**Acot10 – Acyl-coenzyme A thioesterase 10, mitochondrial in Mus musculus**

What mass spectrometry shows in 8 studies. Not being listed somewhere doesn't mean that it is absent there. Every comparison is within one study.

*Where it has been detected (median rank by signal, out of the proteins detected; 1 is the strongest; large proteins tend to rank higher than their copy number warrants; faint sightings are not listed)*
- granulosa cells [#1300 of 3200 (1 study)]
- flexor digitorum brevis muscle [#1100 of 1700 (1 study)]
- extensor digitorum longus muscle [#1100 of 1600 (1 study)]
- sperm [#1800 of 3800 (2 studies, 1200 to 2300)]
- Th17 cells [#1600 of 3100 (1 study)]
- colon (Mus musculus with Citrobacter rodentium) [#2400 of 4700 (1 study)]

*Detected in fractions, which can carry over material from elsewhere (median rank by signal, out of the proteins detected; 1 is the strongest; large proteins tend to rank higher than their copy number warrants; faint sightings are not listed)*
- striatum, synaptosomes [#660 of 7800 (1 study)]

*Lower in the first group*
- testes of adult mice | Mov10l1 conditional knockout vs littermate control | 2.8x (n=5)